# TG 18:2_38:3

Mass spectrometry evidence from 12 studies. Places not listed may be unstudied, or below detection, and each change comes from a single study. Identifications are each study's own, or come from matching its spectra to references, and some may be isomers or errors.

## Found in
• blood plasma (Homo sapiens) | 3 studies
• liver (Mus musculus) | 2 studies
• blood serum (Homo sapiens) | 1 study
• umbilical cord blood plasma (Homo sapiens) | 1 study
• MCF-7 cells (Homo sapiens) | 1 study
• A549 cells (Homo sapiens) | 1 study
• liver tumor (Mus musculus) | 1 study
• white adipose tissue (Myotis lucifugus) | 1 study

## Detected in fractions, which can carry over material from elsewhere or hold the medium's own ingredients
• SH-SY5Y cells, endolysosomes (Homo sapiens) | 1 study

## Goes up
• TLR2 ligand (48 h) vs no ligand, both preloaded with acetylated LDL — bone marrow-derived macrophages from male C57BL/6J mice — 1.8× (n=4)
• TLR3 ligand (48 h) vs no ligand, both preloaded with acetylated LDL — bone marrow-derived macrophages from male C57BL/6J mice — 3.9× (n=4)
• TLR4 ligand (48 h) vs no ligand, both preloaded with acetylated LDL — bone marrow-derived macrophages from male C57BL/6J mice — 5× (n=4)
• TLR7 ligand (48 h) vs no ligand, both preloaded with acetylated LDL — bone marrow-derived macrophages from male C57BL/6J mice — 5.9× (n=4)
• TLR9 ligand (48 h) vs no ligand, both preloaded with acetylated LDL — bone marrow-derived macrophages from male C57BL/6J mice — 1.9× (n=4)
• high fat diet vs control diet, both PBS injected — liver of adult male C57BL/6N mice — 4.3× (n=4)
• giredestrant (1 nM, 7 days) vs DMSO — human MCF-7 breast cancer cells — 2.2× (n=4)
• palbociclib (200 nM, 7 days) vs DMSO — human MCF-7 breast cancer cells — 2.1× (n=4)
• giredestrant plus palbociclib (7 days) vs DMSO — human MCF-7 breast cancer cells — 8.8× (n=4)
• giredestrant (1 nM, 7 days) vs DMSO — human T-47D breast cancer cells — 1.8× (n=4)
• giredestrant plus palbociclib (7 days) vs DMSO — human T-47D breast cancer cells — 1.8× (n=4)